# rpl36 (Large ribosomal subunit protein eL36) in Xenopus laevis

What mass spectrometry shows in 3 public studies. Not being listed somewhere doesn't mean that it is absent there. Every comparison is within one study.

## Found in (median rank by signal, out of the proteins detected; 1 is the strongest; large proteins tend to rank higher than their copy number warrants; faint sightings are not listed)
- oocytes | no. 470 of 5100 (1 study)
- animal cap blastomeres | no. 380 of 740 (1 study)

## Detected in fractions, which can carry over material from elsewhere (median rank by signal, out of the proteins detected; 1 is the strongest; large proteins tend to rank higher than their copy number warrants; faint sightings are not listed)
- egg extract, sucrose gradient fraction | no. 550 of 2000 (1 study)